**Felis catus Cytochrome b5 heme-binding domain-containing protein (PGRMC2)**

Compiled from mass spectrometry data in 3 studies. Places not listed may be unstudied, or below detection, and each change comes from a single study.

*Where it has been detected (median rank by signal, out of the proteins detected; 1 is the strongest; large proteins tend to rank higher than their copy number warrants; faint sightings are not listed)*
connective tissue: rank 60 of 1800 (1 study)
oocytes: rank 560 of 3200 (1 study)
skeletal muscle: rank 540 of 2100 (1 study)
renal cortex: rank 900 of 2600 (1 study)
renal medulla: rank 1300 of 2400 (1 study)